Fip1l1 (Pre-mRNA 3'-end-processing factor FIP1), Mus musculus (entries 1 to 173 of 347)

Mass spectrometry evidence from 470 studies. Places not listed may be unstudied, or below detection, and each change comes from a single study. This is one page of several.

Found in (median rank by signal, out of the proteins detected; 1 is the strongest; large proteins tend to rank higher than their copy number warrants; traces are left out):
* orthotopic ovarian tumor; no. 260 of 930 (1 study)
* lung adenocarcinoma cells; no. 650 of 5500 (1 study)
* Renca cells; no. 270 of 920 (1 study)
* round spermatids; no. 900 of 6100 (2 studies, 610 to 1200)
* full-grown oocytes; no. 660 of 3200 (2 studies, 400 to 930)
* mIMCD-3 cells; no. 840 of 5100 (2 studies, 780 to 890)
* Th17 cells; no. 810 of 4600 (2 studies, 560 to 1100)
* inhibitory forebrain neurons; no. 750 of 3800 (1 study)
* immortalized macrophages; no. 720 of 3400 (2 studies, 540 to 900)
* colon epithelium (Mus musculus with Citrobacter rodentium); no. 1100 of 6300 (1 study)
* IMG microglial cells; no. 1200 of 7700 (2 studies, 930 to 1600)
* skin fibroblasts; no. 1000 of 5400 (1 study)
* Neuro-2a cells; no. 1200 of 6900 (3 studies, 880 to 1200)
* pluripotent stem cells; no. 1200 of 7000 (1 study)
* kidney medullary cells; no. 970 of 4200 (1 study)
* hematopoietic stem cells; no. 1100 of 5100 (2 studies, 720 to 1400)
* MII oocytes; no. 1100 of 5200 (3 studies, 780 to 1100)
* CD8+ T cells; no. 1200 of 6500 (15 studies, middle half 1100 to 1500)
* late 1-cell embryo; no. 1100 of 5200 (2 studies, 1100 to 1200)
* induced regulatory T cells; no. 960 of 3800 (1 study)
* activated B cells; no. 1400 of 7800 (2 studies, 1200 to 1600)
* mini-oocytes; no. 1200 of 6000 (1 study)
* KP-1 cells; no. 950 of 3600 (1 study)
* spleen T cells; no. 930 of 3300 (1 study)
* 1-cell embryo; no. 820 of 2500 (1 study)
* naive CD8+ T cells; no. 1100 of 4700 (2 studies, 1100 to 1200)
* oocytes; no. 760 of 2000 (7 studies, 300 to 1700)
* spermatocytes; no. 1400 of 7000 (1 study)
* LM3 cells; no. 1300 of 5800 (1 study)
* fetal liver HSPCs; no. 1100 of 3800 (1 study)
* CD4+ T cells; no. 1400 of 6600 (8 studies, middle half 1200 to 1500)
* hepatoma cells; no. 1600 of 8600 (1 study)
* MEF cells; no. 1300 of 5100 (1 study)
* cytotoxic T cells; no. 1400 of 6600 (5 studies, 1100 to 1900)
* T cells; no. 1300 of 5100 (4 studies, 1000 to 1400)
* naive CD4+ T cells; no. 1100 of 3800 (3 studies, 1000 to 1600)
* marginal zone B cells; no. 1300 of 4900 (1 study)
* splenic marginal zone B cells; no. 1300 of 4900 (1 study)
* LLC cells; no. 1400 of 5500 (1 study)
* MIN6 cells; no. 1700 of 8300 (1 study)
* lineage-negative bone marrow cells; no. 1200 of 4000 (1 study)
* embryo head; no. 1600 of 7400 (1 study)
* pre-B cells; no. 1000 of 3000 (2 studies, 760 to 1300)
* thymus; no. 1700 of 7900 (2 studies, 1400 to 2100)
* tenocytes; no. 1500 of 6200 (1 study)
* pancreatic epithelial cells; no. 1400 of 5400 (1 study)
* GT1-7 cells; no. 1300 of 4200 (1 study)
* retinal progenitor cells; no. 1300 of 4700 (1 study)
* intestinal epithelial cells; no. 1700 of 7300 (1 study)
* primary myoblasts; no. 1400 of 5000 (2 studies, 1300 to 1500)
* embryo; no. 1500 of 5400 (2 studies, 990 to 1900)
* blood progenitor cells; no. 1800 of 8300 (1 study)
* CLU177 cells; no. 1300 of 4100 (1 study)
* splenic CD4+ T cells; no. 840 of 1700 (1 study)
* CGR8 cells; no. 1600 of 6000 (1 study)
* mammary tumor cells; no. 1100 of 2800 (2 studies, 870 to 1300)
* C2C12 cells; no. 1600 of 6100 (2 studies, 1400 to 1800)
* E0771 cells; no. 1600 of 6000 (1 study)
* gastruloids; no. 1500 of 5000 (1 study)
* cortical GFP-negative cells; no. 1300 of 3900 (2 studies, 710 to 1900)
* lung tumor; no. 1500 of 5000 (2 studies, 1100 to 1900)
* blastocyst; no. 1400 of 4400 (3 studies, 790 to 2800)
* bone marrow pro/pre-B cells; no. 1400 of 4200 (1 study)
* BMA3.1A7 cells; no. 1600 of 5500 (1 study)
* renal proximal tubule cells; no. 960 of 2000 (1 study)
* RIL-175 cells; no. 930 of 1900 (1 study)
* microglia; no. 1700 of 6100 (8 studies, middle half 1100 to 2100)
* macrophages; no. 1600 of 5500 (2 studies, 1300 to 1800)
* neocortex; no. 1500 of 5100 (1 study)
* J774A.1 cells; no. 1700 of 5900 (1 study)
* lymph node T cells; no. 1800 of 7000 (1 study)
* cortical neurons (Mus musculus with West Nile virus); no. 1500 of 4800 (1 study)
* C2C12 myotubes; no. 1600 of 5400 (2 studies, 1500 to 1700)
* jejunum; no. 1800 of 6700 (2 studies, 1700 to 1900)
* neuroblastoma tumor; no. 2000 of 8200 (2 studies, 1900 to 2000)
* preCFU-E bone marrow progenitors; no. 1500 of 4400 (1 study)
* MutuDC cells; no. 1800 of 6400 (1 study)
* spleen B cells; no. 1700 of 5900 (2 studies, 1500 to 1900)
* small cell lung cancer cells; no. 1700 of 5700 (1 study)
* head; no. 1700 of 5800 (1 study)
* natural killer cells; no. 1500 of 4600 (2 studies, 1400 to 1600)
* cochlea; no. 860 of 1500 (1 study)
* B16-F10 cells; no. 1900 of 7400 (1 study)
* spermatogonia; no. 1700 of 5900 (2 studies, 1600 to 1800)
* pancreatic cancer cells; no. 1900 of 7100 (1 study)
* neural retina; no. 1800 of 6200 (2 studies, 1100 to 2500)
* preMegE bone marrow progenitors; no. 1500 of 4200 (1 study)
* hepatocytes; no. 1800 of 6600 (3 studies, 740 to 2400)
* embryonic fibroblasts; no. 1600 of 5300 (24 studies, middle half 1300 to 2200)
* muscle stem cells; no. 1700 of 5900 (2 studies, 1400 to 2100)
* astrocytes; no. 1900 of 6800 (2 studies, 1700 to 2100)
* Pfa1 cells; no. 1500 of 4100 (1 study)
* neural stem cells; no. 1500 of 4000 (3 studies, 1000 to 2500)
* neural progenitor cells; no. 1600 of 4600 (2 studies, 1400 to 1700)
* γδT17 cells; no. 1800 of 6100 (1 study)
* anterior presomitic mesoderm; no. 2000 of 7500 (1 study)
* somites; no. 2100 of 7500 (1 study)
* embryonic stem cells; no. 1700 of 5000 (24 studies, middle half 1400 to 2100)
* Ba/F3 cells; no. 1700 of 4900 (3 studies, 1200 to 2100)
* spinal cord stem cell cultures; no. 1700 of 4900 (1 study)
* colon epithelial cells; no. 1900 of 5800 (4 studies, 980 to 3500)
* intestinal organoids; no. 1700 of 4600 (3 studies, 1600 to 1900)
* alveolar type 2 cells; no. 1500 of 3700 (1 study)
* posterior presomitic mesoderm; no. 2100 of 7400 (1 study)
* spleen; no. 2100 of 7000 (10 studies, middle half 1600 to 2700)
* retina; no. 1700 of 4500 (9 studies, middle half 1300 to 1900)
* B cells; no. 1900 of 6000 (3 studies, 1800 to 2200)
* cardiac outflow tract; no. 2000 of 6200 (1 study)
* RAW264.7 cells; no. 1800 of 5100 (4 studies, 890 to 2300)
* ML-1 cells; no. 2100 of 7000 (1 study)
* muscle satellite cells; no. 1300 of 2700 (1 study)
* activated splenocytes; no. 1800 of 5000 (1 study)
* T-cell blasts; no. 1600 of 4100 (1 study)
* osteoclasts; no. 1500 of 3400 (1 study)
* paw skin; no. 2100 of 6900 (2 studies, 2100 to 2200)
* fibroblasts; no. 2100 of 6400 (2 studies, 1300 to 2800)
* Pfa1 embryonic fibroblasts; no. 1100 of 1900 (1 study)
* lung fibroblasts; no. 2200 of 7100 (1 study)
* activated CD4+ T cells; no. 1800 of 4600 (2 studies, 1500 to 2000)
* testis; no. 2100 of 6600 (6 studies, 1700 to 2600)
* liver sinusoidal endothelial cells; no. 2100 of 6500 (1 study)
* B16 cells; no. 2000 of 5600 (1 study)
* glomerulus; no. 2100 of 6300 (3 studies, 1500 to 2200)
* Hepa 1-6 cells; no. 2100 of 6100 (2 studies, 1100 to 3100)
* intestinal crypts; no. 1700 of 3800 (2 studies, 1600 to 1700)
* metaphase II oocytes; no. 1100 of 1600 (1 study)
* abscess interface (Mus musculus with Staphylococcus aureus); no. 1300 of 2200 (1 study)
* ovary; no. 2300 of 6900 (2 studies, 1600 to 3000)
* TtT/GF cells; no. 1200 of 2000 (1 study)
* lung tumor-derived cells; no. 1200 of 1800 (1 study)
* pancreatic islets; no. 2400 of 7200 (4 studies, 1700 to 2600)
* cancer-associated fibroblasts; no. 2100 of 5500 (1 study)
* late 2-cell embryo; no. 2000 of 5200 (2 studies, 1900 to 2200)
* AML12 cells; no. 1800 of 4100 (3 studies, 1800 to 2300)
* iKras PDAC cells; no. 2000 of 5100 (1 study)
* KPK cells; no. 1700 of 3700 (1 study)
* NIH-3T3 cells; no. 2000 of 4900 (7 studies, 830 to 3000)
* AML cells; no. 2200 of 5600 (1 study)
* bEnd.3 cells; no. 2100 of 5300 (2 studies, 1900 to 2300)
* leukemia stem cells; no. 2300 of 6100 (2 studies, 2200 to 2400)
* BV-2 cells; no. 2300 of 6200 (3 studies, 1600 to 2400)
* granulosa cells; no. 1700 of 3200 (1 study)
* primary hepatocytes; no. 2100 of 4900 (2 studies, 1200 to 2900)
* oocytes and preimplantation embryos; no. 1500 of 2600 (1 study)
* immortalized bone marrow-derived macrophages; no. 2000 of 4400 (5 studies, 1400 to 2700)
* Hoxb8 progenitor cells; no. 2100 of 4800 (1 study)
* cortical thymic epithelial cells; no. 1700 of 2900 (1 study)
* embryonic cerebral cortex; no. 2400 of 6200 (2 studies, 1900 to 3000)
* forebrain; no. 2700 of 7600 (1 study)
* cortical neurons; no. 2300 of 5800 (6 studies, 1200 to 3500)
* intestine; no. 2700 of 7600 (3 studies, 1900 to 2800)
* NCU10K cells; no. 1800 of 3600 (1 study)
* large intestine; no. 2600 of 7300 (1 study)
* bone marrow monocytes; no. 2000 of 4100 (1 study)
* activated T cells; no. 1500 of 2300 (1 study)
* Paneth cells (Mus musculus with Salmonella enterica); no. 2100 of 4600 (1 study)
* proximal colon; no. 2400 of 5900 (1 study)
* distal colon; no. 2500 of 6000 (1 study)
* Y1 cells; no. 1900 of 3400 (1 study)
* visceral adipose tissue; no. 2500 of 6300 (2 studies, 2100 to 2900)
* Paneth cells; no. 2200 of 4600 (1 study)
* pancreas; no. 2800 of 7400 (2 studies, 2600 to 3000)
* femur; no. 2600 of 6200 (1 study)
* Hoxb8-derived macrophages; no. 2400 of 5100 (2 studies, 2300 to 2400)
* ileum; no. 2600 of 6100 (1 study)
* liver endothelial cells; no. 2100 of 4100 (1 study)
* peritoneal exudate cells; no. 2300 of 4700 (1 study)
* dentate gyrus granule cell layer; no. 2000 of 3700 (1 study)
* brown adipose tissue; no. 2600 of 6100 (3 studies, 2500 to 3900)
* RAW264.7 cells (Mus musculus with Streptococcus suis); no. 1800 of 2800 (1 study)
* bone marrow neutrophils; no. 2200 of 4000 (3 studies, 1800 to 2500)
* blood basophils; no. 2100 of 3700 (1 study)
* mast cells; no. 2800 of 6600 (1 study)